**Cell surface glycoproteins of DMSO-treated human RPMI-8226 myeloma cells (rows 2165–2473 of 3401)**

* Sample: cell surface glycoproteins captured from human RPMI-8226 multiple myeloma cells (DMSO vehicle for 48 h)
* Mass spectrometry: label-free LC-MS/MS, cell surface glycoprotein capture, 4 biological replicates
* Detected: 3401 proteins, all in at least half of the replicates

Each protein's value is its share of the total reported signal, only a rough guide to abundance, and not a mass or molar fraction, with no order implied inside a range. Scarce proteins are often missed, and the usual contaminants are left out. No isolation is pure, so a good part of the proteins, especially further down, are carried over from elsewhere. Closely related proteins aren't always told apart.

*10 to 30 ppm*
symbol	name
ABCB8	Mitochondrial potassium channel ATP-binding subunit
ABCD1	ATP-binding cassette sub-family D member 1
ABI1	Abl interactor 1
ACAD10	Acyl-CoA dehydrogenase family member 10
ACOT8	Acyl-coenzyme A thioesterase 8
ACSF2	Medium-chain acyl-CoA ligase ACSF2, mitochondrial
ACSL5	Long-chain-fatty-acid--CoA ligase 5
ADGRL1	Adhesion G protein-coupled receptor L1
ADSL	Adenylosuccinate lyase
AGPAT2	1-acyl-sn-glycerol-3-phosphate acyltransferase beta
AIP	AH receptor-interacting protein
ALDH1L1	Cytosolic 10-formyltetrahydrofolate dehydrogenase
ALOX5AP	Arachidonate 5-lipoxygenase-activating protein
AMFR	E3 ubiquitin-protein ligase AMFR
ANP32B	Acidic leucine-rich nuclear phosphoprotein 32 family member B
ANP32E	Acidic leucine-rich nuclear phosphoprotein 32 family member E
ANXA5	Annexin A5
AOC1	Diamine oxidase [copper-containing]
AP1B1	AP-1 complex subunit beta-1
APEX1	DNA repair nuclease/redox regulator APEX1
ARL8A	ADP-ribosylation factor-like protein 8A
ARL8B	ADP-ribosylation factor-like protein 8B
ARMC6	Armadillo repeat-containing protein 6
ATIC	Bifunctional purine biosynthesis protein ATIC
ATP5F1EP2/ATP5F1E	ATP synthase subunit epsilon-like protein, mitochondrial
ATP5IF1	ATPase inhibitor, mitochondrial
ATP6V0A2	V-type proton ATPase 116 kDa subunit a 2
ATR	Serine/threonine-protein kinase ATR
ATRN	Attractin
AURKB	Aurora kinase B
BCAS2	Pre-mRNA-splicing factor SPF27
BIRC6	Dual E2 ubiquitin-conjugating enzyme/E3 ubiquitin-protein ligase BIRC6
BRD2	Bromodomain-containing protein 2
BRD7	Bromodomain-containing protein 7
BRIX1	Ribosome biogenesis protein BRX1 homolog
BTAF1	TATA-binding protein-associated factor 172
CABLES1	CDK5 and ABL1 enzyme substrate 1
CALHM6	Calcium homeostasis modulator protein 6
CAPZA2	F-actin-capping protein subunit alpha-2
CARS2	Probable cysteine--tRNA ligase, mitochondrial
CCDC134	Coiled-coil domain-containing protein 134
CD37	Leukocyte antigen CD37
CDC27	Cell division cycle protein 27 homolog
CDK13	Cyclin-dependent kinase 13
CDK2	Cyclin-dependent kinase 2
CDK6	Cyclin-dependent kinase 6
CDYL	Chromodomain Y-like protein
CHD1	Chromodomain-helicase-DNA-binding protein 1
CLK3	Dual specificity protein kinase CLK3
CLTA	Clathrin light chain A
CLYBL	Citramalyl-CoA lyase, mitochondrial
CMAS	N-acylneuraminate cytidylyltransferase
CMSS1	Protein CMSS1
CNOT2	CCR4-NOT transcription complex subunit 2
CNOT3	CCR4-NOT transcription complex subunit 3
CNOT9	CCR4-NOT transcription complex subunit 9
COG5	Conserved oligomeric Golgi complex subunit 5
COMMD2	COMM domain-containing protein 2
COPS2	COP9 signalosome complex subunit 2
COPZ1	Coatomer subunit zeta-1
COQ6	Ubiquinone biosynthesis monooxygenase COQ6, mitochondrial
COQ9	Ubiquinone biosynthesis protein COQ9, mitochondrial
COX15	Heme A synthase COX15
CPSF4	Cleavage and polyadenylation specificity factor subunit 4
CSTF1	Cleavage stimulation factor subunit 1
CUL3	Cullin-3
CYSLTR1	Cysteinyl leukotriene receptor 1
DDRGK1	DDRGK domain-containing protein 1
DEF6	Differentially expressed in FDCP 6 homolog
DGLUCY	D-glutamate cyclase, mitochondrial
DHX16	Pre-mRNA-splicing factor ATP-dependent RNA helicase DHX16
DHX29	ATP-dependent RNA helicase DHX29
DMAP1	DNA methyltransferase 1-associated protein 1
DNAJC7	DnaJ homolog subfamily C member 7
DOP1B	Protein DOP1B
DUSP11	RNA/RNP complex-1-interacting phosphatase
EED	Polycomb protein EED
EIF6	Eukaryotic translation initiation factor 6
ELAC2	Zinc phosphodiesterase ELAC protein 2
ELOVL1	Very long chain fatty acid elongase 1
ELP3	Elongator complex protein 3
EMC10	ER membrane protein complex subunit 10
EMC3	ER membrane protein complex subunit 3
EMC4	ER membrane protein complex subunit 4
EMC8	ER membrane protein complex subunit 8
EML4	Echinoderm microtubule-associated protein-like 4
EP400	E1A-binding protein p400
ETF1	Eukaryotic peptide chain release factor subunit 1
EXOC8	Exocyst complex component 8
FAHD2A/FAHD2B	Oxaloacetate tautomerase FAHD2A, mitochondrial
FAM20B	Glycosaminoglycan xylosylkinase
FAM98A	Protein FAM98A
FHOD1	FH1/FH2 domain-containing protein 1
FN3KRP	Ketosamine-3-kinase
FNDC3B	Fibronectin type III domain-containing protein 3B
FUBP1	Far upstream element-binding protein 1
GATAD2A	Transcriptional repressor p66-alpha
GCAT	2-amino-3-ketobutyrate coenzyme A ligase, mitochondrial
GET1	Guided entry of tail-anchored proteins factor 1
GLMP	Glycosylated lysosomal membrane protein
GNB2	Guanine nucleotide-binding protein G(I)/G(S)/G(T) subunit beta-2
GNG5	Guanine nucleotide-binding protein G(I)/G(S)/G(O) subunit gamma-5
GNL3L	Guanine nucleotide-binding protein-like 3-like protein
GNPAT	Dihydroxyacetone phosphate acyltransferase
GPRIN3	G protein-regulated inducer of neurite outgrowth 3
GPS1	COP9 signalosome complex subunit 1
GTF3C3	General transcription factor 3C polypeptide 3
GYS1	Glycogen [starch] synthase, muscle
H1-0	Histone H1.0
HDHD5	Haloacid dehalogenase-like hydrolase domain-containing 5
HDLBP	Vigilin
HELLS	Lymphoid-specific helicase
HERPUD1	Homocysteine-responsive endoplasmic reticulum-resident ubiquitin-like domain member 1 protein
HLA-DQB1	HLA class II histocompatibility antigen, DQ beta 1 chain
HNRNPDL	Heterogeneous nuclear ribonucleoprotein D-like
HNRNPLL	Heterogeneous nuclear ribonucleoprotein L-like
HSPA4	Heat shock 70 kDa protein 4
IGBP1	Immunoglobulin-binding protein 1
INTS12	Integrator complex subunit 12
INTS2	Integrator complex subunit 2
INTS4	Integrator complex subunit 4
INTS6	Integrator complex subunit 6
IRF2BP2	Interferon regulatory factor 2-binding protein 2
ITFG1	T-cell immunomodulatory protein
KCMF1	E3 ubiquitin-protein ligase KCMF1
KIAA1217	Sickle tail protein homolog
KIF4A	Chromosome-associated kinesin KIF4A
KIF5B	Kinesin-1 heavy chain
KIFC1	Kinesin-like protein KIFC1
KRI1	Protein KRI1 homolog
KRR1	KRR1 small subunit processome component homolog
LAMTOR1	Ragulator complex protein LAMTOR1
LAMTOR3	Ragulator complex protein LAMTOR3
LANCL1	Glutathione S-transferase LANCL1
LEMD3	Inner nuclear membrane protein Man1
LRFN1	Leucine-rich repeat and fibronectin type III domain-containing protein 1
LRRFIP1	Leucine-rich repeat flightless-interacting protein 1
LSM12	Protein LSM12
LTN1	E3 ubiquitin-protein ligase listerin
LYPLAL1	Lysophospholipase-like protein 1
MAGEB1	Melanoma-associated antigen B1
MARK2	Serine/threonine-protein kinase MARK2
MED1	Mediator of RNA polymerase II transcription subunit 1
MED14	Mediator of RNA polymerase II transcription subunit 14
MFAP3/MFAP3L	Microfibril-associated glycoprotein 3
MFSD6	Major facilitator superfamily domain-containing protein 6
MIOS	GATOR2 complex protein MIOS
MPDU1	Mannose-P-dolichol utilization defect 1 protein
MRPL10	Large ribosomal subunit protein uL10m
MRPL2	Large ribosomal subunit protein uL2m
MRPL30	Large ribosomal subunit protein uL30m
MRPS10	Small ribosomal subunit protein uS10m
MRPS14	Small ribosomal subunit protein uS14m
MRPS18A	Large ribosomal subunit protein mL66
MRPS2	Small ribosomal subunit protein uS2m
MSH3	DNA mismatch repair protein Msh3
MSMO1	Methylsterol monooxygenase 1
MTPAP	Poly(A) RNA polymerase, mitochondrial
MYO9B	Unconventional myosin-IXb
NACA	Nascent polypeptide-associated complex subunit alpha, muscle-specific form
NBN	Nibrin
NCBP1	Nuclear cap-binding protein subunit 1
NDRG3	Protein NDRG3
NDUFA7	NADH dehydrogenase [ubiquinone] 1 alpha subcomplex subunit 7
NIFK	MKI67 FHA domain-interacting nucleolar phosphoprotein
NOL8	Nucleolar protein 8
NOTCH1	Neurogenic locus notch homolog protein 1
NR2C2	Nuclear receptor subfamily 2 group C member 2
NSDHL	Sterol-4-alpha-carboxylate 3-dehydrogenase, decarboxylating
NUP50	Nuclear pore complex protein Nup50
NUP54	Nucleoporin p54
ODR4	Protein odr-4 homolog
OGA	Protein O-GlcNAcase
OGFOD3	2-oxoglutarate and iron-dependent oxygenase domain-containing protein 3
OGT	UDP-N-acetylglucosamine--peptide N-acetylglucosaminyltransferase 110 kDa subunit
ORC5	Origin recognition complex subunit 5
OSGEP	tRNA N6-adenosine threonylcarbamoyltransferase
OXSM	3-oxoacyl-[acyl-carrier-protein] synthase, mitochondrial
P2RX5	P2X purinoceptor 5
PALS2	Protein PALS2
PANK4	4'-phosphopantetheine phosphatase
PANX1	Pannexin-1
PCOLCE2	Procollagen C-endopeptidase enhancer 2
PDK1	[Pyruvate dehydrogenase (acetyl-transferring)] kinase isozyme 1, mitochondrial
PDLIM1	PDZ and LIM domain protein 1
PEX14	Peroxisomal membrane protein PEX14
PGAM1/PGAM2	Phosphoglycerate mutase 1
PGRMC1	Membrane-associated progesterone receptor component 1
PHF5A	PHD finger-like domain-containing protein 5A
PHF8	Histone lysine demethylase PHF8
PI4KA	Phosphatidylinositol 4-kinase alpha
PIGG	GPI ethanolamine phosphate transferase 2, catalytic subunit
PISD	Phosphatidylserine decarboxylase proenzyme, mitochondrial
PLD3	5'-3' exonuclease PLD3
PLEK	Pleckstrin
POFUT1	GDP-fucose protein O-fucosyltransferase 1
POLR2J	DNA-directed RNA polymerase II subunit RPB11-a
PON2	Serum paraoxonase/arylesterase 2
PPAN	Suppressor of SWI4 1 homolog
PPHLN1	Periphilin-1
PPP1CB	Serine/threonine-protein phosphatase PP1-beta catalytic subunit
PPP1CC	Serine/threonine-protein phosphatase PP1-gamma catalytic subunit
PPP6R3	Serine/threonine-protein phosphatase 6 regulatory subunit 3
PRKD2	Serine/threonine-protein kinase D2
PRPSAP1	Phosphoribosyl pyrophosphate synthase-associated protein 1
PSMB4	Proteasome subunit beta type-4
PSMB8	Proteasome subunit beta type-8
PSMD4	26S proteasome non-ATPase regulatory subunit 4
PSMD5	26S proteasome non-ATPase regulatory subunit 5
PSMD8	26S proteasome non-ATPase regulatory subunit 8
PSMD9	26S proteasome non-ATPase regulatory subunit 9
PTCD2	Pentatricopeptide repeat-containing protein 2, mitochondrial
PTPRK	Receptor-type tyrosine-protein phosphatase kappa
QRICH1	Transcriptional regulator QRICH1
RAB22A	Ras-related protein Rab-22A
RAB24	Ras-related protein Rab-24
RAB39B	Ras-related protein Rab-39B
RAF1	RAF proto-oncogene serine/threonine-protein kinase
RANBP1	Ran-specific GTPase-activating protein
RASA4B/RASA4	Ras GTPase-activating protein 4B
RBMX2	RNA-binding motif protein, X-linked 2
RELL1	RELT-like protein 1
RFX1	MHC class II regulatory factor RFX1
RIC8A	Chaperone Ric-8A
RIOK3	Serine/threonine-protein kinase RIO3
RNASEH1	Ribonuclease H1
RNF123	E3 ubiquitin-protein ligase RNF123
RNPS1	RNA-binding protein with serine-rich domain 1
RPF2	Ribosome production factor 2 homolog
RPP38	Ribonuclease P protein subunit p38
RPRD2	Regulation of nuclear pre-mRNA domain-containing protein 2
RUNX1	Runt-related transcription factor 1
SAFB	Scaffold attachment factor B1
SAMD9	Sterile alpha motif domain-containing protein 9
SCFD1	Sec1 family domain-containing protein 1
SCPEP1	Retinoid-inducible serine carboxypeptidase
SCYL1	N-terminal kinase-like protein
SEC13	Protein SEC13 homolog
SEH1L	Nucleoporin SEH1
SERINC1	Serine incorporator 1
SERINC3	Serine incorporator 3
SESN2	Sestrin-2
SET/SETSIP	Protein SET
SF3B4	Splicing factor 3B subunit 4
SHC1	SHC-transforming protein 1
SLC12A9	Solute carrier family 12 member 9
SLC25A32	Solute carrier family 25 member 32
SLC25A46	Mitochondrial outer membrane protein SLC25A46
SLC45A4	Solute carrier family 45 member 4
SLC46A1	Proton-coupled folate transporter
SLTM	SAFB-like transcription modulator
SMAP2	Stromal membrane-associated protein 2
SMARCD1	SWI/SNF-related matrix-associated actin-dependent regulator of chromatin subfamily D member 1
SNW1	SNW domain-containing protein 1
SNX9	Sorting nexin-9
SPCS1	Signal peptidase complex subunit 1
SPNS1	Protein spinster homolog 1
STAT3	Signal transducer and activator of transcription 3
SUZ12	Polycomb protein SUZ12
SYNM	Synemin
TAF1/TAF1L	Transcription initiation factor TFIID subunit 1
TALDO1	Transaldolase
TFB1M	Dimethyladenosine transferase 1, mitochondrial
TKT	Transketolase
TLR6	Toll-like receptor 6
TMEM138	Transmembrane protein 138
TMEM167A	Protein kish-A
TMEM179B	Transmembrane protein 179B
TMEM51	Transmembrane protein 51
TPCN1	Two pore channel protein 1
TPP1	Tripeptidyl-peptidase 1
TPP2	Tripeptidyl-peptidase 2
TPX2	Targeting protein for Xklp2
TRAPPC3	Trafficking protein particle complex subunit 3
TRAPPC5	Trafficking protein particle complex subunit 5
TRIM26	Tripartite motif-containing protein 26
TRIO	Triple functional domain protein
TRMT1	tRNA (guanine(26)-N(2))-dimethyltransferase
TRUB2	Pseudouridylate synthase TRUB2, mitochondrial
TTC13	Tetratricopeptide repeat protein 13
TTC17	Tetratricopeptide repeat protein 17
TUBGCP4	Gamma-tubulin complex component 4
TYW1	S-adenosyl-L-methionine-dependent tRNA 4-demethylwyosine synthase TYW1
UBE3A	Ubiquitin-protein ligase E3A
UBLCP1	Ubiquitin-like domain-containing CTD phosphatase 1
UPF2	Regulator of nonsense transcripts 2
UQCR10	Cytochrome b-c1 complex subunit 9
USP10	Ubiquitin carboxyl-terminal hydrolase 10
USP24	Ubiquitin carboxyl-terminal hydrolase 24
USP39	Ubiquitin carboxyl-terminal hydrolase 39
USP48	Ubiquitin carboxyl-terminal hydrolase 48
USP5	Ubiquitin carboxyl-terminal hydrolase 5
VKORC1L1	Vitamin K epoxide reductase complex subunit 1-like protein 1
WDHD1	WD repeat and HMG-box DNA-binding protein 1
WDR77	Methylosome protein WDR77
XPO4	Exportin-4
YBEY	Endoribonuclease YbeY
YIPF3	Protein YIPF3
YIPF5	Protein YIPF5
YWHAH	14-3-3 protein eta
ZC3H15	Zinc finger CCCH domain-containing protein 15
ZC3HC1	Zinc finger C3HC-type protein 1
ZFC3H1	Zinc finger C3H1 domain-containing protein
ZKSCAN8	Zinc finger protein with KRAB and SCAN domains 8
ZMYM3	Zinc finger MYM-type protein 3
ZNF281	Zinc finger protein 281
ZNF598	E3 ubiquitin-protein ligase ZNF598
ZRANB2	Zinc finger Ran-binding domain-containing protein 2
ZWILCH	Protein zwilch homolog